Title: At1g06060, LisH and RanBPM domains containing protein in Arabidopsis thaliana

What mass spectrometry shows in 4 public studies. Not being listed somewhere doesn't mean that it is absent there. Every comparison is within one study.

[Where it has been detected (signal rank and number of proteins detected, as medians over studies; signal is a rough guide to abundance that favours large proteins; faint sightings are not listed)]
whole plant: #3300 of 8500 (2 studies, 2500 to 4100)
seedling: #4300 of 6100 (1 study)

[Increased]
pNHP1 line vs wild type [leaves of 28-day-old Arabidopsis thaliana plants]: 2.5× (n=3)
pNHP2 line vs wild type [leaves of 28-day-old Arabidopsis thaliana plants]: 2.6× (n=3)
carbon starvation vs control with carbon, in atg5 knockout [Arabidopsis thaliana plants]: 2.4× (n=4)
carbon starvation vs control with carbon, in atg7 knockout [Arabidopsis thaliana plants]: 2.1× (n=4)
carbon starvation vs control with carbon, in atg8 nine-gene mutant [Arabidopsis thaliana plants]: 2.5× (n=4)